## kri1 (Protein kri1), Schizosaccharomyces pombe

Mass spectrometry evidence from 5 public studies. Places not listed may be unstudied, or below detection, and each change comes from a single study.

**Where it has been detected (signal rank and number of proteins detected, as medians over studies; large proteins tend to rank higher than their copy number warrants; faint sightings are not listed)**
- cultured cells	#1400 of 2400 (3 studies, 1300 to 1400)

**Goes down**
- phosphate-free medium for 4 h vs before starvation [Schizosaccharomyces pombe whole-cell lysates]: 1.6-fold
- phosphate-free medium for 8 h vs before starvation [Schizosaccharomyces pombe whole-cell lysates]: 2.3-fold
- phosphate-free medium for 12 h vs before starvation [Schizosaccharomyces pombe whole-cell lysates]: 2.4-fold
- phosphate-free medium for 24 h vs before starvation [Schizosaccharomyces pombe whole-cell lysates]: 2.4-fold
- phosphate starvation for 12 h vs phosphate-replete medium [culture medium of Schizosaccharomyces pombe cells grown in defined synthetic medium for 12 h]: 1.7-fold (n=3)